Matrix-enriched fraction of human kidney tubulointerstitium (rows 1–257 of 1543)

Kidney tissue from adolescent and young adult donors was separated into glomeruli and the remaining tubulointerstitial compartment. This is the tubulointerstitial part. It was extracted first with a Triton X-100 buffer and then with an alkaline detergent buffer to remove soluble and cell-associated proteins. The insoluble remainder was treated with nuclease and dissolved in SDS sample buffer, giving a fraction enriched in extracellular matrix such as basement membranes and interstitial collagens.

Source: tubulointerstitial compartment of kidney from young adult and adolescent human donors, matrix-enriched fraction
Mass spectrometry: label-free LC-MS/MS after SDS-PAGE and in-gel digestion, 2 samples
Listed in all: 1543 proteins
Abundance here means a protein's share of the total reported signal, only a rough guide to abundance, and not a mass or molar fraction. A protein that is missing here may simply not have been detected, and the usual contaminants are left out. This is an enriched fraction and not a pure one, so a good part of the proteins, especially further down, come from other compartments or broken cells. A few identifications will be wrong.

rank	gene	protein id	description	amount (%)	known location
1	H4C1	P62805	Histone H4	18	nucleus and chromosome
2	H2BC21	Q16778	Histone H2B type 2-E	13	nucleus and chromosome
3	H2AC20	Q16777	Histone H2A type 2-C	9.6	nucleus and chromosome
4	COL4A2	P08572	Collagen alpha-2(IV) chain	6	secreted and extracellular space
5	HSPG2	A0A024RAB6	Heparan sulfate proteoglycan 2 (Perlecan), isoform CRA_b	3.9	
6	COL4A1	P02462	Collagen alpha-1(IV) chain	3.3	secreted and extracellular space
7	H2BC18	Q5QNW6	Histone H2B type 2-F	2.5	nucleus and chromosome
8	H3C1	P68431	Histone H3.1	2.4	nucleus and chromosome
9	MYH9	P35579	Myosin-9	2	cytoplasm and cytoskeleton
10	TINAG	Q9UJW2	Tubulointerstitial nephritis antigen	1.9	secreted and extracellular space
11	TINAGL1	Q9GZM7	Tubulointerstitial nephritis antigen-like	1.2	secreted
12	COL1A1	P02452	Collagen alpha-1(I) chain	1.2	secreted and extracellular space
13	GPX3	P22352	Glutathione peroxidase 3	1.2	secreted
14	COL3A1	P02461	Collagen alpha-1(III) chain	1.1	secreted and extracellular space
15	COL18A1	D3DSM4	collagen, type XVIII, alpha 1, isoform CRA_d	0.99	
16	HIST1H1E	B2R984	cDNA, FLJ94268, highly similar to Homo sapiens histone 1, H1e (HIST1H1E), mRNA	0.9	
17	LAMA5	O15230	Laminin subunit alpha-5	0.77	secreted and extracellular space
18	A0A087WTA8	A0A087WTA8	Collagen alpha-2(I) chain	0.68	
19	TUFM	P49411	Elongation factor Tu, mitochondrial	0.63	mitochondrion
20	ALDH6A1	Q02252	Methylmalonate-semialdehyde/malonate-semialdehyde dehydrogenase [acylating], mitochondrial	0.61	mitochondrion
21	PCK2	Q6IB91	PCK2 protein	0.61	
22	LAMB2	P55268	Laminin subunit beta-2	0.59	secreted and extracellular space
23	MACROH2A1	O75367	Core histone macro-H2A.1	0.56	nucleus and chromosome
24	ATP5F1A	P25705	ATP synthase F(1) complex subunit alpha, mitochondrial	0.53	mitochondrion and cell membrane
25	NID1	P14543	Nidogen-1	0.5	secreted and extracellular space
26	MYH10	P35580	Myosin-10	0.49	cell projection and lamellipodium
27	LAMC1	P11047	Laminin subunit gamma-1	0.49	secreted and extracellular space
28	ACTN4	O43707	Alpha-actinin-4	0.46	nucleus and cytoplasm
29	MYL6	G8JLA2	Myosin light polypeptide 6	0.46	
30	COL6A3	P12111	Collagen alpha-3(VI) chain	0.44	secreted and extracellular space
31	ACTA2	P62736	Actin, aortic smooth muscle	0.43	cytoplasm and cytoskeleton
32	TUBB	P07437	Tubulin beta chain	0.41	cytoplasm and cytoskeleton
33	LMNA	P02545	Prelamin-A/C	0.35	nucleus and nucleoplasm
34	H2AZ2	Q71UI9	Histone H2A.V	0.34	nucleus and chromosome
35	E9PR44	E9PR44	Alpha-crystallin B chain	0.33	
36	ALB	P02768	Albumin	0.32	secreted
37	ALDH4A1	P30038	Delta-1-pyrroline-5-carboxylate dehydrogenase, mitochondrial	0.3	mitochondrion
38	SLC25A5	P05141	ADP/ATP translocase 2	0.29	mitochondrion and membrane
39	VIM	P08670	Vimentin	0.29	cytoplasm and cytoskeleton
40	ATP5F1B	P06576	ATP synthase F(1) complex subunit beta, mitochondrial	0.29	mitochondrion
41	MYL12A	J3QRS3	myosin regulatory light chain 12A	0.29	
42	CLTC	A0A087WVQ6	Clathrin heavy chain	0.28	
43	SERPINA1	A0A024R6I7	alpha-1-antitrypsin	0.27	
44	TUBA4A	P68366	Tubulin alpha-4A chain	0.27	cytoplasm and cytoskeleton
45	HSPB1	P04792	Heat shock protein beta-1	0.26	cytoplasm and nucleus
46	ACSM2B	A8K051	cDNA FLJ76695, highly similar to Homo sapiens acyl-CoA synthetase medium-chain family member 2 (ACSM2), nuclear gene encoding mitochondrial protein, mRNA	0.26	
47	COL4A4	P53420	Collagen alpha-4(IV) chain	0.26	secreted and extracellular space
48	COL4A3	Q01955	Collagen alpha-3(IV) chain	0.26	secreted and extracellular space
49	UBC	Q96MH4	CDNA FLJ32377 fis, clone SKMUS1000014, highly similar to Polyubiquitin 9	0.25	
50	UMOD	P07911	Uromodulin	0.25	apical cell membrane and basolateral cell membrane
51	H2AC21	Q8IUE6	Histone H2A type 2-B	0.24	nucleus and chromosome
52	AGRN	O00468	Agrin	0.22	secreted and extracellular space
53	LAMB1	P07942	Laminin subunit beta-1	0.22	secreted and extracellular space
54	ACSF2	Q96CM8	Medium-chain acyl-CoA ligase ACSF2, mitochondrial	0.21	mitochondrion
55	HNRNPM	P52272	Heterogeneous nuclear ribonucleoprotein M	0.19	nucleus and nucleolus
56	C3	P01024	Complement C3	0.18	secreted and cell surface
57	VTN	P04004	Vitronectin	0.17	secreted and extracellular space
58	TUBA1C	F5H5D3	tubulin alpha chain	0.17	
59	CLU	P10909	Clusterin	0.17	secreted and cytoplasm
60	COL6A1	A0A087X0S5	Collagen alpha-1(VI) chain	0.16	
61	LRPPRC	P42704	Leucine-rich PPR motif-containing protein, mitochondrial	0.15	mitochondrion and nucleus
62	BGN	B4DDQ2	biglycan	0.15	
63	NID2	Q14112	Nidogen-2	0.14	secreted and extracellular space
64	H1-0	P07305	Histone H1.0	0.14	nucleus and chromosome
65	ACY1	Q03154	Aminoacylase-1	0.14	cytoplasm
66	SPTBN1	Q01082	Spectrin beta chain, non-erythrocytic 1	0.14	cytoplasm and cytoskeleton
67	SPTAN1	Q13813	Spectrin alpha chain, non-erythrocytic 1	0.13	cytoplasm and cytoskeleton
68	KRT8	P05787	Keratin, type II cytoskeletal 8	0.13	cytoplasm and nucleus
69	ACAT1	P24752	Acetyl-CoA acetyltransferase, mitochondrial	0.13	mitochondrion
70	HNRNPH2	P55795	Heterogeneous nuclear ribonucleoprotein H2	0.13	nucleus and nucleoplasm
71	SUPT5H	O00267	Transcription elongation factor SPT5	0.13	nucleus
72	EEF1A1	Q53HQ7	elongation factor 1-alpha	0.13	
73	HSPD1	P10809	60 kDa heat shock protein, mitochondrial	0.12	mitochondrion
74	BANF1	O75531	Barrier-to-autointegration factor	0.12	nucleus and chromosome
75	HADHA	P40939	Trifunctional enzyme subunit alpha, mitochondrial	0.12	mitochondrion
76	PC	P11498	Pyruvate carboxylase, mitochondrial	0.12	mitochondrion
77	MYH11	P35749	Myosin-11	0.12	melanosome
78	H2AC25	Q7L7L0	Histone H2A type 3	0.11	nucleus and chromosome
79	C9	A0A024R035	Complement component 9, isoform CRA_a	0.11	
80	APOE	P02649	Apolipoprotein E	0.11	secreted and extracellular space
81	EHHADH	Q08426	Peroxisomal bifunctional enzyme	0.1	peroxisome
82	HADHB	P55084	Trifunctional enzyme subunit beta, mitochondrial	0.099	mitochondrion and endoplasmic reticulum
83	COL6A2	P12110	Collagen alpha-2(VI) chain	0.099	secreted and extracellular space
84	H3-3A	P84243	Histone H3.3	0.097	nucleus and chromosome
85	HP1BP3	Q5SSJ5	Heterochromatin protein 1-binding protein 3	0.092	nucleus and chromosome
86	PPIA	P62937	Peptidyl-prolyl cis-trans isomerase A	0.09	cytoplasm and secreted
87	HSPA9	Q8N1C8	HSPA9 protein	0.09	
88	ASS1	P00966	Argininosuccinate synthase	0.089	cytoplasm and cytosol
89	APOA1	P02647	Apolipoprotein A-I	0.088	secreted
90	DSP	P15924	Desmoplakin	0.087	cell junction and desmosome
91	FTCD	O95954	Formimidoyltransferase-cyclodeaminase	0.086	cytoplasm and cytosol
92	ACAA2	P42765	3-ketoacyl-CoA thiolase, mitochondrial	0.086	mitochondrion
93	AMBP	P02760	Protein AMBP	0.086	secreted and endoplasmic reticulum
94	MSN	P26038	Moesin	0.086	cell membrane and cytoplasm
95	GSTA1	P08263	Glutathione S-transferase A1	0.085	cytoplasm
96	ATP1A1	P05023	Sodium/potassium-transporting ATPase subunit alpha-1	0.085	cell membrane and basolateral cell membrane
97	PCK1	P35558	Phosphoenolpyruvate carboxykinase, cytosolic [GTP]	0.084	cytoplasm and cytosol
98	AK4	P27144	Adenylate kinase 4, mitochondrial	0.083	mitochondrion
99	GLS	O94925	Glutaminase kidney isoform, mitochondrial	0.079	mitochondrion and cytoplasm
100	HSPA1B	A0A0G2JIW1	Heat shock 70 kDa protein 1B	0.079	
101	VDAC1	P21796	Non-selective voltage-gated ion channel VDAC1	0.077	mitochondrion and cell membrane
102	SRSF7	Q16629	Serine/arginine-rich splicing factor 7	0.077	nucleus and cytoplasm
103	ATP5C1	Q8TAS0	ATP synthase subunit gamma	0.077	
104	PRODH2	Q9UF12	Hydroxyproline dehydrogenase	0.075	
105	FBN1	P35555	Fibrillin-1	0.073	secreted and extracellular space
106	SLC25A3	Q8NCF7	cDNA FLJ90278 fis, clone NT2RP1000325, highly similar to Phosphate carrier protein, mitochondrialprecursor	0.071	
107	GATM	A0A024R5Q4	Glycine amidinotransferase (L-arginine:glycine amidinotransferase), isoform CRA_a	0.07	
108	ASPN	Q6P528	Asporin	0.07	
109	XRCC6	P12956	X-ray repair cross-complementing protein 6	0.066	nucleus and chromosome
110	APOA4	P06727	Apolipoprotein A-IV	0.062	secreted
111	C5	P01031	Complement C5	0.061	secreted and target cell membrane
112	BLVRB	P30043	Flavin reductase (NADPH)	0.06	cytoplasm
113	TUBB4B	Q8IWP6	tubulin beta chain	0.059	
114	PLEC	Q15149	Plectin	0.058	cytoplasm and cytoskeleton
115	APCS	P02743	Serum amyloid P-component	0.058	secreted
116	KRT18	P05783	Keratin, type I cytoskeletal 18	0.058	nucleus and cytoplasm
117	HSPA8	P11142	Heat shock cognate 71 kDa protein	0.057	cytoplasm and melanosome
118	GGH	Q92820	Gamma-glutamyl hydrolase	0.057	secreted and extracellular space
119	LMNB2	Q03252	Lamin-B2	0.056	nucleus
120	DEFA1	P59665	Neutrophil defensin 1	0.055	secreted
121	SSBP1	Q04837	Single-stranded DNA-binding protein, mitochondrial	0.055	mitochondrion
122	SUCLG2	Q96I99	Succinate--CoA ligase [GDP-forming] subunit beta, mitochondrial	0.055	mitochondrion
123	LOC100290146	A8K008	Ig-like domain-containing protein	0.054	
124	MCCC1	Q96RQ3	Methylcrotonoyl-CoA carboxylase subunit alpha, mitochondrial	0.054	mitochondrion
125	FREM2	Q5SZK8	FRAS1-related extracellular matrix protein 2	0.053	cell membrane
126	SLC25A11	Q02978	Mitochondrial 2-oxoglutarate/malate carrier protein	0.053	mitochondrion
127	PKM	P14618	Pyruvate kinase PKM	0.053	cytoplasm and nucleus
128	MACROH2A2	Q9P0M6	Core histone macro-H2A.2	0.051	nucleus and chromosome
129	HSP90AB1	P08238	Heat shock protein HSP 90-beta	0.051	cytoplasm and melanosome
130	UQCRC2	P22695	Cytochrome b-c1 complex subunit 2, mitochondrial	0.051	mitochondrion
131	XRCC5	P13010	X-ray repair cross-complementing protein 5	0.049	nucleus and nucleolus
132	GAPDH	P04406	Glyceraldehyde-3-phosphate dehydrogenase	0.048	cytoplasm and cytosol
133	ALDOB	P05062	Fructose-bisphosphate aldolase B	0.048	cytoplasm and cytosol
134	COL4A6	B2RTX6	Col4a6 protein	0.048	
135	COPA	P53621	Coatomer subunit alpha	0.048	cytoplasm and Golgi
136	MCCC2	Q9HCC0	Methylcrotonoyl-CoA carboxylase beta chain, mitochondrial	0.047	mitochondrion
137	SLC25A4	P12235	ADP/ATP translocase 1	0.046	mitochondrion and membrane
138	GOT2	B3KUZ8	aspartate aminotransferase	0.046	
139	HNRNPA2B1	P22626	Heterogeneous nuclear ribonucleoproteins A2/B1	0.045	nucleus and nucleoplasm
140	CMBL	Q96DG6	Carboxymethylenebutenolidase homolog	0.044	cytoplasm and cytosol
141	FN1	A0A024R462	fibronectin 1, isoform CRA_n	0.043	
142	LRP2	P98164	Low-density lipoprotein receptor-related protein 2	0.042	apical cell membrane and endosome lumen
143	NDUFA9	Q9BTT5	Similar to NADH dehydrogenase (Ubiquinone) 1 alpha subcomplex, 9 (39kD)	0.042	
144	AKR1A1	P14550	Aldo-keto reductase family 1 member A1	0.041	cytoplasm and cytosol
145	SFPQ	Q86VG2	Splicing factor proline/glutamine-rich (polypyrimidine tract binding protein associated)	0.041	
146	VDAC2	A0A0A0MR02	Voltage-dependent anion-selective channel protein 2	0.04	
147	SRSF1	J3KTL2	Serine/arginine-rich-splicing factor 1	0.039	
148	DHX9	Q08211	ATP-dependent RNA helicase A	0.039	nucleus and nucleoplasm
149	DDX17	A0A1W2PQ51	Probable ATP-dependent RNA helicase DDX17	0.038	
150	NDUFS1	P28331	NADH-ubiquinone oxidoreductase 75 kDa subunit, mitochondrial	0.038	mitochondrion
151	NPM1	P06748	Nucleophosmin	0.038	nucleus and nucleolus
152	TGM2	P21980	Protein-glutamine gamma-glutamyltransferase 2	0.038	cytoplasm and cytosol
153	JUP	P14923	Junction plakoglobin	0.038	cell junction and adherens junction
154	CA2	P00918	Carbonic anhydrase 2	0.038	cytoplasm and cell membrane
155	CHDH	Q8NE62	Choline dehydrogenase, mitochondrial	0.038	mitochondrion
156	ACSL1	A8K9T3	cDNA FLJ76467, highly similar to Homo sapiens acyl-CoA synthetase long-chain family member 1 (ACSL1), mRNA	0.037	
157	GSTK1	Q9Y2Q3	Glutathione S-transferase kappa 1	0.037	peroxisome
158	NAT8	Q9UHE5	N-acetyltransferase 8	0.037	endoplasmic reticulum
159	A0A087X1U4	A0A087X1U4	Methyl-CpG-binding protein 2	0.037	
160	ECHS1	P30084	Enoyl-CoA hydratase, mitochondrial	0.037	mitochondrion
161	MYO1C	O00159	Unconventional myosin-Ic	0.036	cytoplasm and nucleus
162	VWA8	A3KMH1	von Willebrand factor A domain-containing protein 8	0.036	mitochondrion and peroxisome
163	MYH14	Q7Z406	Myosin-14	0.035	
164	KHK	P50053	Ketohexokinase	0.035	
165	ATP5PO	P48047	ATP synthase peripheral stalk subunit OSCP, mitochondrial	0.034	mitochondrion
166	LONP1	Q2VPA0	Lon protease homolog	0.034	
167	ARF4	P18085	ADP-ribosylation factor 4	0.034	Golgi and membrane
168	FRAS1	Q86XX4	Extracellular matrix organizing protein FRAS1	0.033	cell membrane
169	CRYAA	P02489	Alpha-crystallin A chain	0.033	cytoplasm and nucleus
170	PRKDC	P78527	DNA-dependent protein kinase catalytic subunit	0.033	nucleus and nucleolus
171	CUBN	O60494	Cubilin	0.033	apical cell membrane and cell membrane
172	DCN	P07585	Decorin	0.033	secreted and extracellular space
173	RBP4	Q5VY30	retinol binding protein 4, plasma, isoform CRA_b	0.032	
174	GALM	Q96C23	Galactose mutarotase	0.032	cytoplasm
175	BBOX1	O75936	Gamma-butyrobetaine dioxygenase	0.032	cytoplasm
176	PCCA	P05165	Propionyl-CoA carboxylase alpha chain, mitochondrial	0.032	mitochondrion
177	PPP2R1A	A8K3H8	cDNA FLJ77680, highly similar to Homo sapiens protein phosphatase 2 (formerly 2A), regulatory subunit A (PR 65), alpha isoform (PPP2R1A), mRNA	0.032	
178	ALDH1L1	O75891	Cytosolic 10-formyltetrahydrofolate dehydrogenase	0.032	cytoplasm and cytosol
179	PRDX1	B2R4P2	cDNA, FLJ92164, highly similar to Homo sapiens peroxiredoxin 1 (PRDX1), mRNA	0.032	
180	SHMT1	Q53ET7	Serine hydroxymethyltransferase	0.032	
181	MATR3	A8MXP9	Matrin-3	0.032	
182	GLUD1	P00367	Glutamate dehydrogenase 1, mitochondrial	0.031	mitochondrion and endoplasmic reticulum
183	GLYAT	Q6IB77	Glycine N-acyltransferase	0.03	mitochondrion
184	HNRNPC	B4DY08	Heterogeneous nuclear ribonucleoproteins C1/C2	0.03	
185	IGKC	Q0KKI6	Immunoblobulin light chain	0.03	
186	CBR1	P16152	Carbonyl reductase [NADPH] 1	0.03	cytoplasm
187	NDUFA10	O95299	NADH dehydrogenase [ubiquinone] 1 alpha subcomplex subunit 10, mitochondrial	0.029	mitochondrion
188	HNRNPH1	E9PCY7	Heterogeneous nuclear ribonucleoprotein H	0.029	
189	UQCRC1	P31930	Cytochrome b-c1 complex subunit 1, mitochondrial	0.029	mitochondrion
190	ETFA	P13804	Electron transfer flavoprotein subunit alpha, mitochondrial	0.029	mitochondrion
191	HSD11B2	P80365	11-beta-hydroxysteroid dehydrogenase type 2	0.028	microsome and endoplasmic reticulum
192	CPT2	P23786	Carnitine O-palmitoyltransferase 2, mitochondrial	0.028	mitochondrion
193	PCBP1	Q15365	Poly(rC)-binding protein 1	0.027	nucleus and cytoplasm
194	C8G	P07360	Complement component C8 gamma chain	0.027	secreted and target cell membrane
195	NONO	A8K525	cDNA FLJ76817, highly similar to Homo sapiens non-POU domain containing, octamer-binding (NONO), mRNA	0.026	
196	B4DEA8	B4DEA8	cDNA FLJ56425, highly similar to Very-long-chain specific acyl-CoAdehydrogenase, mitochondrial	0.026	
197	GSN	B7Z992	cDNA FLJ53698, highly similar to Gelsolin	0.026	
198	NNT	Q13423	NAD(P) transhydrogenase, mitochondrial	0.026	mitochondrion
199	HIBCH	Q6NVY1	3-hydroxyisobutyryl-CoA hydrolase, mitochondrial	0.026	mitochondrion
200	SUCLA2	Q9P2R7	Succinate--CoA ligase [ADP-forming] subunit beta, mitochondrial	0.025	mitochondrion
201	SUCLG1	P53597	Succinate--CoA ligase [ADP/GDP-forming] subunit alpha, mitochondrial	0.025	mitochondrion
202	AKR1C3	A0A0A0MSS8	Aldo-keto reductase family 1 member C3	0.025	
203	NDUFV1	G3V0I5	NADH dehydrogenase [ubiquinone] flavoprotein 1, mitochondrial	0.025	
204	OGDH	Q02218	2-oxoglutarate dehydrogenase complex component E1	0.025	mitochondrion and nucleus
205	NES	D3DVC4	nestin, isoform CRA_c	0.025	
206	DCXR	J3KS22	L-xylulose reductase	0.025	
207	SRSF3	P84103	Serine/arginine-rich splicing factor 3	0.024	nucleus and cytoplasm
208	ACADM	Q5T4U5	Acyl-Coenzyme A dehydrogenase, C-4 to C-12 straight chain, isoform CRA_a	0.024	
209	CNDP2	B4DV28	cDNA FLJ54170, highly similar to Cytosolic nonspecific dipeptidase	0.024	
210	TUBB4A	P04350	Tubulin beta-4A chain	0.024	cytoplasm and cytoskeleton
211	ANXA2	P07355	Annexin A2	0.023	secreted and extracellular space
212	PFKL	P17858	ATP-dependent 6-phosphofructokinase, liver type	0.023	cytoplasm
213	COX2	A0A097PWY7	Cytochrome c oxidase subunit 2	0.023	
214	MDH2	Q6FHZ0	malate dehydrogenase	0.023	
215	SERPINA5	P05154	Plasma serine protease inhibitor	0.023	secreted and extracellular space
216	DYNC1H1	Q14204	Cytoplasmic dynein 1 heavy chain 1	0.023	cytoplasm and cytoskeleton
217	GGACT	Q9BVM4	Gamma-glutamylaminecyclotransferase	0.023	
218	C4A	A0A140TA32	Complement C4-A	0.022	
219	PFN1	P07737	Profilin-1	0.022	cytoplasm and cytoskeleton
220	SLC25A10	Q9UBX3	Mitochondrial dicarboxylate carrier	0.022	mitochondrion
221	B2M	B4E0X1	Beta-2-microglobulin	0.022	
222	VCL	P18206	Vinculin	0.022	cell membrane and cell junction
223	ACSM3	Q53FZ2	Acyl-coenzyme A synthetase ACSM3, mitochondrial	0.022	mitochondrion
224	FLNA	P21333	Filamin-A	0.022	cytoplasm and cell cortex
225	TKFC	Q3LXA3	Triokinase/FMN cyclase	0.022	
226	AGXT2	B2RBJ5	alanine--glyoxylate aminotransferase 2	0.022	
227	GPD1	P21695	Glycerol-3-phosphate dehydrogenase [NAD(+)], cytoplasmic	0.022	cytoplasm
228	TST	Q53EW8	sulfurtransferase	0.021	
229	C6	P13671	Complement component C6	0.021	secreted and target cell membrane
230	H1-10	Q92522	Histone H1.10	0.021	nucleus and chromosome
231	HNRNPH3	P31942	Heterogeneous nuclear ribonucleoprotein H3	0.021	nucleus
232	MACROD1	Q9BQ69	ADP-ribose glycohydrolase MACROD1	0.02	nucleus
233	NDUFA4	O00483	Cytochrome c oxidase subunit NDUFA4	0.02	mitochondrion
234	SLC25A1	D9HTE9	plasma membrane citrate carrier	0.02	
235	PHB2	Q99623	Prohibitin-2	0.02	mitochondrion and cytoplasm
236	ANXA6	P08133	Annexin A6	0.02	cytoplasm and melanosome
237	EIF4A1	A8K7F6	cDNA FLJ78244, highly similar to Homo sapiens eukaryotic translation initiation factor 4A, isoform 1 (EIF4A1), mRNA	0.02	
238	IMMT	Q16891	MICOS complex subunit MIC60	0.019	mitochondrion
239	KRT19	P08727	Keratin, type I cytoskeletal 19	0.019	
240	AP2M1	B4DNB9	cDNA FLJ53069, highly similar to AP-2 complex subunit mu-1	0.019	
241	AIFM1	O95831	Apoptosis-inducing factor 1, mitochondrial	0.019	mitochondrion and cytoplasm
242	UGT2B7	P16662	UDP-glucuronosyltransferase 2B7	0.019	endoplasmic reticulum
243	ENO1	P06733	Alpha-enolase	0.019	cytoplasm and cell membrane
244	SBSPON	Q8IVN8	Somatomedin-B and thrombospondin type-1 domain-containing protein	0.019	secreted and extracellular space
245	NPNT	D6RH31	Nephronectin	0.018	
246	TARDBP	A0A0A0N0L3	TDP43 isoform H	0.018	
247	DLAT	P10515	Dihydrolipoyllysine-residue acetyltransferase component of pyruvate dehydrogenase complex, mitochondrial	0.018	mitochondrion
248	ATP6V1A	P38606	V-type proton ATPase catalytic subunit A	0.018	cytoplasm and cytosol
249	AP2A2	O94973	AP-2 complex subunit alpha-2	0.018	cell membrane and membrane
250	ANP32E	Q9BTT0	Acidic leucine-rich nuclear phosphoprotein 32 family member E	0.018	cytoplasm and nucleus
251	C1QBP	A8K651	cDNA FLJ75700, highly similar to Homo sapiens complement component 1, q subcomponent binding protein (C1QBP), nuclear gene encoding mitochondrial protein, mRNA	0.017	
252	HSP90AA1	P07900	Heat shock protein HSP 90-alpha	0.017	nucleus and cytoplasm
253	ACO2	A2A274	Aconitate hydratase, mitochondrial	0.017	
254	BHMT	B2RCQ6	cDNA, FLJ96222, highly similar to Homo sapiens betaine-homocysteine methyltransferase (BHMT), mRNA	0.017	
255	MYL9	P24844	Myosin regulatory light polypeptide 9	0.017	cytoplasm and cytoskeleton
256	HNRNPU	Q00839	Heterogeneous nuclear ribonucleoprotein U	0.017	nucleus and chromosome
257	DDC	Q53Y41	dopa decarboxylase (aromatic L-amino acid decarboxylase)	0.017	

Apart from histones, which persist in the insoluble pellet despite nuclease treatment, the most abundant proteins are core basement membrane components: collagen IV α1 and α2 chains and perlecan, followed by myosin-9 and tubulointerstitial nephritis antigen (TINAG), a protein of the tubular basement membrane. The glomerular-type collagen IV α3 and α4 chains are much lower. Albumin reflects plasma retained in the tissue.